**fabH2 – Beta-ketoacyl-[acyl-carrier-protein] synthase III 2 in Bacteroides thetaiotaomicron**

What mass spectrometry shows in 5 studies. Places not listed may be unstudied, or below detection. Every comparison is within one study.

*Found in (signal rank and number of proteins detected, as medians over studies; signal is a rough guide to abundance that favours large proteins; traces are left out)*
cultured cells (Bacteroides thetaiotaomicron with Agathobacter rectalis): no. 350 of 2000 (1 study)
cultured cells: no. 400 of 1900 (4 studies, 220 to 490)

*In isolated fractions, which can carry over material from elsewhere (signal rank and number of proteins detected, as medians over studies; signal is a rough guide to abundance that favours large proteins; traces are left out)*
cultured cells, membranes: no. 800 of 3200 (1 study)

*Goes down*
Bacteroides thetaiotaomicron VPI-5482 cultures in minimal medium; egg-white protein vs glucose as sole carbon source: 1.7x (n=3)
Bacteroides thetaiotaomicron VPI-5482 cultures in minimal medium; mucin vs glucose as sole carbon source: 1.7x (n=3)
Bacteroides thetaiotaomicron VPI-5482 cultures in minimal medium; soy protein vs glucose as sole carbon source: 1.7x (n=3)